## Plasmodium berghei PBANKA_0619100 – 40S ribosomal protein S5, putative

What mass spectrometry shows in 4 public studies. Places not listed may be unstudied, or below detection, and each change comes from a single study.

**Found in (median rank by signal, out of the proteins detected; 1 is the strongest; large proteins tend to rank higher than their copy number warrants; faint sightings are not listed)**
- zygotes | #200 of 1200 (1 study)
- schizonts | #620 of 1800 (1 study)
- salivary gland (Anopheles gambiae with Plasmodium berghei) | #1600 of 3000 (1 study)

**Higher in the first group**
- salivary glands of adult female Anopheles gambiae mosquitoes; Plasmodium berghei infection vs uninfected: quantified only in P. berghei infected (n=3)

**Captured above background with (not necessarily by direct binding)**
- anti-RFP pull-downs from Plasmodium berghei ANKA schizonts; mCherry-PP1c pull-down vs wild-type control pull-down: 2x (n=5)